== TGGT1_217820 (Eukaryotic translation initiation factor 3 subunit M) in Toxoplasma gondii ==

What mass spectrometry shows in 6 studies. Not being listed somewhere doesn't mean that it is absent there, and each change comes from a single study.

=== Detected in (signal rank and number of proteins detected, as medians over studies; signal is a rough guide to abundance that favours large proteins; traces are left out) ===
  tachyzoites: #430 of 4400 (3 studies, 350 to 460)
  cultured cells: #430 of 2600 (1 study)

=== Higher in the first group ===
  cultured human cells; Toxoplasma gondii infection vs uninfected: quantified only in infected (n=6)

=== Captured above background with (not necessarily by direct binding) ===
  anti-HA immunoprecipitations from Toxoplasma gondii tachyzoites; SDHB-HA pull-down vs QCR2-HA pull-down: 2.3× (n=4)